# PF3D7_0311800, ATP synthase F0 subunit d-like protein, putative, Plasmodium falciparum

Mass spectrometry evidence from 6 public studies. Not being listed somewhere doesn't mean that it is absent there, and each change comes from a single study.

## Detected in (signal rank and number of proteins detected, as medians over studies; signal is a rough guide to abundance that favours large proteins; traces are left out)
gametocytes [no. 430 of 4300 (1 study)]
stage V gametocytes [no. 460 of 2300 (1 study)]
cultured cells (Plasmodium falciparum with Homo sapiens) [no. 890 of 2500 (1 study)]
cultured cells [no. 1400 of 3800 (2 studies, 950 to 1900)]
asexual blood stage (Plasmodium falciparum with Homo sapiens) [no. 2300 of 5900 (1 study)]

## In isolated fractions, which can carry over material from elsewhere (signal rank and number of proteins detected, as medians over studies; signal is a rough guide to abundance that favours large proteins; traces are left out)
gametocytes, 25-35% sucrose fraction [no. 390 of 1600 (1 study)]

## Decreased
Plasmodium falciparum gametocytes in cultured human red blood cells | GD1 knockout vs wild type, day 5 | 1.8× (n=5)